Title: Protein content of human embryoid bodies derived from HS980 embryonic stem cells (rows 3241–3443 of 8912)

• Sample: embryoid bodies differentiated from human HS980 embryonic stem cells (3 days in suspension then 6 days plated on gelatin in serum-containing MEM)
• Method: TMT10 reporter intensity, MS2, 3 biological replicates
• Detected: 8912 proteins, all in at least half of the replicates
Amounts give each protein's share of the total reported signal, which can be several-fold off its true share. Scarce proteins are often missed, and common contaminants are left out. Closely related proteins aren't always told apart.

3241. ADAM9 – Disintegrin and metalloproteinase domain-containing protein 9 [Q13443]  75 ppm
3242. PPP1R8 – Nuclear inhibitor of protein phosphatase 1 [Q12972]  75 ppm
3243. PLEKHA7 – Pleckstrin homology domain-containing family A member 7 [Q6IQ23]  75 ppm
3244. TRA2A – Transformer-2 protein homolog alpha [Q13595]  75 ppm
3245. CYB5B – Cytochrome b5 type B [O43169]  75 ppm
3246. AATF – Protein AATF [Q9NY61]  75 ppm
3247. SMNDC1 – Survival of motor neuron-related-splicing factor 30 [O75940]  75 ppm
3248. THOC7 – THO complex subunit 7 [Q6I9Y2]  75 ppm
3249. NOTCH2 – Neurogenic locus notch homolog protein 2 [Q04721]  75 ppm
3250. CDK7 – Cyclin-dependent kinase 7 [P50613]  75 ppm
3251. ACTR10 – Actin-related protein 10 [Q9NZ32]  75 ppm
3252. PLBD2 – Putative phospholipase B-like 2 [Q8NHP8]  75 ppm
3253. AGTPBP1 – Cytosolic carboxypeptidase 1 [Q9UPW5]  75 ppm
3254. MAPK8 – Mitogen-activated protein kinase 8 [P45983]  75 ppm
3255. TANC2 – Protein TANC2 [Q9HCD6]  75 ppm
3256. ATP5F1E/ATP5F1EP2 – ATP synthase F(1) complex subunit epsilon, mitochondrial [P56381]  75 ppm
3257. ARL15 – ADP-ribosylation factor-like protein 15 [Q9NXU5]  75 ppm
3258. SERPINB2 – Plasminogen activator inhibitor 2 [P05120]  75 ppm
3259. VPS39 – Vam6/Vps39-like protein [Q96JC1]  75 ppm
3260. TCAF1 – TRPM8 channel-associated factor 1 [Q9Y4C2]  75 ppm
3261. MRPL38 – Large ribosomal subunit protein mL38 [Q96DV4]  75 ppm
3262. PSPH – Phosphoserine phosphatase [P78330]  75 ppm
3263. GULP1 – PTB domain-containing engulfment adapter protein 1 [Q9UBP9]  75 ppm
3264. COG5 – Conserved oligomeric Golgi complex subunit 5 [Q9UP83]  75 ppm
3265. DCAF1 – DDB1- and CUL4-associated factor 1 [Q9Y4B6]  75 ppm
3266. ITGA3 – Integrin alpha-3 [P26006]  75 ppm
3267. SNRPC – U1 small nuclear ribonucleoprotein C [P09234]  74 ppm
3268. RHOT1 – Mitochondrial Rho GTPase 1 [Q8IXI2]  74 ppm
3269. COL5A2 – Collagen alpha-2(V) chain [P05997]  74 ppm
3270. STK4 – Serine/threonine-protein kinase 4 [Q13043]  74 ppm
3271. COG6 – Conserved oligomeric Golgi complex subunit 6 [Q9Y2V7]  74 ppm
3272. AHDC1 – Transcription factor Gibbin [Q5TGY3]  74 ppm
3273. VRK2 – Serine/threonine-protein kinase VRK2 [Q86Y07]  74 ppm
3274. MGAT1 – Alpha-1,3-mannosyl-glycoprotein 2-beta-N-acetylglucosaminyltransferase [P26572]  74 ppm
3275. PRR5-ARHGAP8 – PRR5-ARHGAP8 readthrough [B1AHC4]  74 ppm
3276. SESTD1 – SEC14 domain and spectrin repeat-containing protein 1 [Q86VW0]  74 ppm
3277. LEMD2 – LEM domain-containing protein 2 [Q8NC56]  74 ppm
3278. FHIP2A – FHF complex subunit HOOK interacting protein 2A [Q5W0V3]  74 ppm
3279. NUSAP1 – Nucleolar and spindle-associated protein 1 [Q9BXS6]  74 ppm
3280. MRPL24 – Large ribosomal subunit protein uL24m [Q96A35]  74 ppm
3281. RIMOC1 – RAB7A-interacting MON1-CCZ1 complex subunit 1 [A6NDU8]  74 ppm
3282. CMSS1 – Protein CMSS1 [Q9BQ75]  74 ppm
3283. TXNL4A – Thioredoxin-like protein 4A [P83876]  74 ppm
3284. DAPK1 – Death-associated protein kinase 1 [P53355]  74 ppm
3285. CCNA2 – Cyclin-A2 [P20248]  74 ppm
3286. WIPI2 – WD repeat domain phosphoinositide-interacting protein 2 [Q9Y4P8]  74 ppm
3287. OFD1 – Centriole and centriolar satellite protein OFD1 [O75665]  74 ppm
3288. USP34 – Ubiquitin carboxyl-terminal hydrolase 34 [Q70CQ2]  74 ppm
3289. SOS1 – Son of sevenless homolog 1 [Q07889]  74 ppm
3290. AS3MT – Arsenite methyltransferase [Q9HBK9]  74 ppm
3291. PI4KB – Phosphatidylinositol 4-kinase beta [Q9UBF8]  73 ppm
3292. STX4 – Syntaxin-4 [Q12846]  73 ppm
3293. POLR2G – DNA-directed RNA polymerase II subunit RPB7 [P62487]  73 ppm
3294. ADGRL2 – Adhesion G protein-coupled receptor L2 [O95490]  73 ppm
3295. IMP4 – U3 small nucleolar ribonucleoprotein protein IMP4 [Q96G21]  73 ppm
3296. TOR1AIP2 – Torsin-1A-interacting protein 2 [Q8NFQ8]  73 ppm
3297. TUT7 – Terminal uridylyltransferase 7 [Q5VYS8]  73 ppm
3298. FRYL – Protein furry homolog-like [O94915]  73 ppm
3299. PPP2R5E – Serine/threonine-protein phosphatase 2A 56 kDa regulatory subunit epsilon isoform [Q16537]  73 ppm
3300. ZCCHC3 – Zinc finger CCHC domain-containing protein 3 [Q9NUD5]  73 ppm
3301. GYG2 – Glycogenin-2 [O15488]  73 ppm
3302. NAA35 – N-alpha-acetyltransferase 35, NatC auxiliary subunit [Q5VZE5]  73 ppm
3303. TTC38 – Tetratricopeptide repeat protein 38 [Q5R3I4]  73 ppm
3304. CCDC25 – Coiled-coil domain-containing protein 25 [Q86WR0]  73 ppm
3305. TNFAIP2 – Tumor necrosis factor alpha-induced protein 2 [Q03169]  73 ppm
3306. ASL – Argininosuccinate lyase [P04424]  73 ppm
3307. KLC4 – Kinesin light chain 4 [Q9NSK0]  73 ppm
3308. UBA5 – Ubiquitin-like modifier-activating enzyme 5 [Q9GZZ9]  73 ppm
3309. LIMD1 – LIM domain-containing protein 1 [Q9UGP4]  73 ppm
3310. HPCAL1/HPCA – Hippocalcin-like protein 1 [P37235]  73 ppm
3311. RMDN3 – Regulator of microtubule dynamics protein 3 [Q96TC7]  73 ppm
3312. SAAL1 – Protein SAAL1 [Q96ER3]  73 ppm
3313. MRPL44 – Large ribosomal subunit protein mL44 [Q9H9J2]  73 ppm
3314. HSPBP1 – Hsp70-binding protein 1 [Q9NZL4]  73 ppm
3315. AK1 – Adenylate kinase isoenzyme 1 [P00568]  73 ppm
3316. AKAP1 – A-kinase anchor protein 1, mitochondrial [Q92667]  73 ppm
3317. EIF4ENIF1 – Eukaryotic translation initiation factor 4E transporter [Q9NRA8]  73 ppm
3318. ATG16L1 – Autophagy-related protein 16-1 [Q676U5]  72 ppm
3319. KIF1C – Kinesin-like protein KIF1C [O43896]  72 ppm
3320. RHEB – GTP-binding protein Rheb [Q15382]  72 ppm
3321. GMPPB – Mannose-1-phosphate guanylyltransferase catalytic subunit beta [Q9Y5P6]  72 ppm
3322. ITPRID2 – Protein ITPRID2 [P28290]  72 ppm
3323. MSI1 – RNA-binding protein Musashi homolog 1 [O43347]  72 ppm
3324. MAGED4 – Melanoma-associated antigen D4 [Q96JG8]  72 ppm
3325. GGA2 – ADP-ribosylation factor-binding protein GGA2 [Q9UJY4]  72 ppm
3326. ING1 – Inhibitor of growth protein 1 [Q9UK53]  72 ppm
3327. GGA1 – ADP-ribosylation factor-binding protein GGA1 [Q9UJY5]  72 ppm
3328. AARS2 – Alanine--tRNA ligase, mitochondrial [Q5JTZ9]  72 ppm
3329. IKBIP – Inhibitor of nuclear factor kappa-B kinase-interacting protein [Q70UQ0]  72 ppm
3330. ARFGEF2 – Brefeldin A-inhibited guanine nucleotide-exchange protein 2 [Q9Y6D5]  72 ppm
3331. TMEM87A – Transmembrane protein 87A [Q8NBN3]  72 ppm
3332. ACP3 – Prostatic acid phosphatase [P15309]  72 ppm
3333. DENND10/DENND10P1 – DENN domain-containing protein 10 [Q8TCE6]  72 ppm
3334. ARIH1 – E3 ubiquitin-protein ligase ARIH1 [Q9Y4X5]  72 ppm
3335. CCNB2 – G2/mitotic-specific cyclin-B2 [O95067]  72 ppm
3336. HIF1AN – Hypoxia-inducible factor 1-alpha inhibitor [Q9NWT6]  72 ppm
3337. TDP1 – Tyrosyl-DNA phosphodiesterase 1 [Q9NUW8]  72 ppm
3338. ALG1 – Chitobiosyldiphosphodolichol beta-mannosyltransferase [Q9BT22]  72 ppm
3339. HPF1 – Histone PARylation factor 1 [Q9NWY4]  72 ppm
3340. MRPS6 – Small ribosomal subunit protein bS6m [P82932]  72 ppm
3341. HEATR5B – HEAT repeat-containing protein 5B [Q9P2D3]  72 ppm
3342. CEP135 – Centrosomal protein of 135 kDa [Q66GS9]  72 ppm
3343. UBE2C – Ubiquitin-conjugating enzyme E2 C [O00762]  72 ppm
3344. PHF8 – Histone lysine demethylase PHF8 [Q9UPP1]  72 ppm
3345. CEP290 – Centrosomal protein of 290 kDa [O15078]  72 ppm
3346. POLRMT – DNA-directed RNA polymerase, mitochondrial [O00411]  72 ppm
3347. EXD2 – Exonuclease 3'-5' domain-containing protein 2 [Q9NVH0]  72 ppm
3348. SRGAP2 – SLIT-ROBO Rho GTPase-activating protein 2 [O75044]  72 ppm
3349. RBFOX2 – RNA binding protein fox-1 homolog 2 [O43251]  72 ppm
3350. SCAMP2 – Secretory carrier-associated membrane protein 2 [O15127]  72 ppm
3351. PTPRK – Receptor-type tyrosine-protein phosphatase kappa [Q15262]  72 ppm
3352. HACL1 – 2-hydroxyacyl-CoA lyase 1 [Q9UJ83]  71 ppm
3353. KIN – DNA/RNA-binding protein KIN17 [O60870]  71 ppm
3354. KIF13A – Kinesin-like protein KIF13A [Q9H1H9]  71 ppm
3355. AGO1 – Protein argonaute-1 [Q9UL18]  71 ppm
3356. ARF5 – ADP-ribosylation factor 5 [P84085]  71 ppm
3357. VPS41 – Vacuolar protein sorting-associated protein 41 homolog [P49754]  71 ppm
3358. CORO2A – Coronin-2A [Q92828]  71 ppm
3359. ORC5 – Origin recognition complex subunit 5 [O43913]  71 ppm
3360. GPATCH1 – G patch domain-containing protein 1 [Q9BRR8]  71 ppm
3361. ADD2 – Beta-adducin [P35612]  71 ppm
3362. PLEKHG3 – Pleckstrin homology domain-containing family G member 3 [A1L390]  71 ppm
3363. FBXO30 – F-box only protein 30 [Q8TB52]  71 ppm
3364. SCAMP1 – Secretory carrier-associated membrane protein 1 [O15126]  71 ppm
3365. DVL2 – Segment polarity protein dishevelled homolog DVL-2 [O14641]  71 ppm
3366. NSD3 – Histone-lysine N-methyltransferase NSD3 [Q9BZ95]  71 ppm
3367. SMG6 – Telomerase-binding protein EST1A [Q86US8]  71 ppm
3368. CLCC1 – Chloride channel CLIC-like protein 1 [Q96S66]  71 ppm
3369. UCKL1 – Uridine-cytidine kinase-like 1 [Q9NWZ5]  71 ppm
3370. LSM14B – Protein LSM14 homolog B [Q9BX40]  71 ppm
3371. MAN1B1 – Endoplasmic reticulum mannosyl-oligosaccharide 1,2-alpha-mannosidase [Q9UKM7]  71 ppm
3372. NDUFAF4 – NADH dehydrogenase [ubiquinone] 1 alpha subcomplex assembly factor 4 [Q9P032]  71 ppm
3373. SCARB2 – Lysosome membrane protein 2 [Q14108]  71 ppm
3374. GNAI3 – Guanine nucleotide-binding protein G(i) subunit alpha-3 [P08754]  71 ppm
3375. TRIP6 – Thyroid receptor-interacting protein 6 [Q15654]  71 ppm
3376. RER1 – Protein RER1 [O15258]  71 ppm
3377. AP1G2 – AP-1 complex subunit gamma-like 2 [O75843]  71 ppm
3378. CBX2 – Chromobox protein homolog 2 [Q14781]  71 ppm
3379. UPP1 – Uridine phosphorylase 1 [Q16831]  71 ppm
3380. NQO2 – Ribosyldihydronicotinamide dehydrogenase [quinone] [P16083]  71 ppm
3381. STX12 – Syntaxin-12 [Q86Y82]  71 ppm
3382. DCAF7 – DDB1- and CUL4-associated factor 7 [P61962]  71 ppm
3383. CCDC86 – Coiled-coil domain-containing protein 86 [Q9H6F5]  70 ppm
3384. XIAP – E3 ubiquitin-protein ligase XIAP [P98170]  70 ppm
3385. EHD3 – EH domain-containing protein 3 [Q9NZN3]  70 ppm
3386. MED16 – Mediator of RNA polymerase II transcription subunit 16 [Q9Y2X0]  70 ppm
3387. RAD54L2 – Helicase ARIP4 [Q9Y4B4]  70 ppm
3388. CDH11 – Cadherin-11 [P55287]  70 ppm
3389. ATG2B – Autophagy-related protein 2 homolog B [Q96BY7]  70 ppm
3390. M6PR – Cation-dependent mannose-6-phosphate receptor [P20645]  70 ppm
3391. CIAO1 – Probable cytosolic iron-sulfur protein assembly protein CIAO1 [O76071]  70 ppm
3392. OCIAD2 – OCIA domain-containing protein 2 [Q56VL3]  70 ppm
3393. NUP43 – Nucleoporin Nup43 [Q8NFH3]  70 ppm
3394. MET – Hepatocyte growth factor receptor [P08581]  70 ppm
3395. SMARCAL1 – SWI/SNF-related matrix-associated actin-dependent regulator of chromatin subfamily A-like protein 1 [Q9NZC9]  70 ppm
3396. CEP170B – Centrosomal protein of 170 kDa protein B [Q9Y4F5]  70 ppm
3397. GOLGA7 – Golgin subfamily A member 7 [Q7Z5G4]  70 ppm
3398. MCM3AP – Germinal-center associated nuclear protein [O60318]  70 ppm
3399. LIMK2 – LIM domain kinase 2 [P53671]  70 ppm
3400. ANKZF1 – tRNA endonuclease ANKZF1 [Q9H8Y5]  70 ppm
3401. HSDL1 – Inactive hydroxysteroid dehydrogenase-like protein 1 [Q3SXM5]  70 ppm
3402. MBNL1 – Muscleblind-like protein 1 [Q9NR56]  70 ppm
3403. AMT – Aminomethyltransferase, mitochondrial [P48728]  70 ppm
3404. TANC1 – Protein TANC1 [Q9C0D5]  70 ppm
3405. NACA – Nascent polypeptide-associated complex subunit alpha [Q13765]  70 ppm
3406. PATL1 – Protein PAT1 homolog 1 [Q86TB9]  70 ppm
3407. UHRF2 – E3 ubiquitin-protein ligase UHRF2 [Q96PU4]  70 ppm
3408. NAPRT – Nicotinate phosphoribosyltransferase [Q6XQN6]  70 ppm
3409. CRYL1 – Lambda-crystallin homolog [Q9Y2S2]  70 ppm
3410. BUD31 – Protein BUD31 homolog [P41223]  70 ppm
3411. PRKAR2B – cAMP-dependent protein kinase type II-beta regulatory subunit [P31323]  70 ppm
3412. TBX3 – T-box transcription factor TBX3 [O15119]  70 ppm
3413. LRRC15 – Leucine-rich repeat-containing protein 15 [Q8TF66]  70 ppm
3414. DDX47 – Probable ATP-dependent RNA helicase DDX47 [Q9H0S4]  70 ppm
3415. PNO1 – RNA-binding protein PNO1 [Q9NRX1]  69 ppm
3416. GOLPH3L – Golgi phosphoprotein 3-like [Q9H4A5]  69 ppm
3417. NID1 – Nidogen-1 [P14543]  69 ppm
3418. ARAF – Serine/threonine-protein kinase A-Raf [P10398]  69 ppm
3419. GSDME – Gasdermin-E [O60443]  69 ppm
3420. TRIP13 – Pachytene checkpoint protein 2 homolog [Q15645]  69 ppm
3421. GALE – UDP-glucose 4-epimerase [Q14376]  69 ppm
3422. NCBP3 – Nuclear cap-binding protein subunit 3 [Q53F19]  69 ppm
3423. UQCRQ – Cytochrome b-c1 complex subunit 8 [O14949]  69 ppm
3424. PEAK1 – Inactive tyrosine-protein kinase PEAK1 [Q9H792]  69 ppm
3425. PCDH1 – Protocadherin-1 [Q08174]  69 ppm
3426. RACGAP1 – Rac GTPase-activating protein 1 [Q9H0H5]  69 ppm
3427. SQSTM1 – Sequestosome-1 [Q13501]  69 ppm
3428. ARMC9 – LisH domain-containing protein ARMC9 [Q7Z3E5]  69 ppm
3429. MB21D2 – Nucleotidyltransferase MB21D2 [Q8IYB1]  69 ppm
3430. GUF1 – Translation factor GUF1, mitochondrial [Q8N442]  69 ppm
3431. PTP4A1 – Protein tyrosine phosphatase type IVA 1 [Q93096]  69 ppm
3432. GLE1 – mRNA export factor GLE1 [Q53GS7]  69 ppm
3433. MCRIP1 – Mapk-regulated corepressor-interacting protein 1 [C9JLW8]  69 ppm
3434. ORC4 – Origin recognition complex subunit 4 [O43929]  69 ppm
3435. BCKDHA – 2-oxoisovalerate dehydrogenase subunit alpha, mitochondrial [P12694]  69 ppm
3436. CEMIP – Cell migration-inducing and hyaluronan-binding protein [Q8WUJ3]  69 ppm
3437. ZGPAT – Zinc finger CCCH-type with G patch domain-containing protein [Q8N5A5]  69 ppm
3438. NOP10 – H/ACA ribonucleoprotein complex subunit 3 [Q9NPE3]  69 ppm
3439. HECTD3 – E3 ubiquitin-protein ligase HECTD3 [Q5T447]  69 ppm
3440. ARFGAP1 – ADP-ribosylation factor GTPase-activating protein 1 [Q8N6T3]  69 ppm
3441. MSTO1 – Protein misato homolog 1 [Q9BUK6]  69 ppm
3442. PDP1 – [Pyruvate dehydrogenase [acetyl-transferring]]-phosphatase 1, mitochondrial [Q9P0J1]  69 ppm
3443. NUDCD2 – NudC domain-containing protein 2 [Q8WVJ2]  68 ppm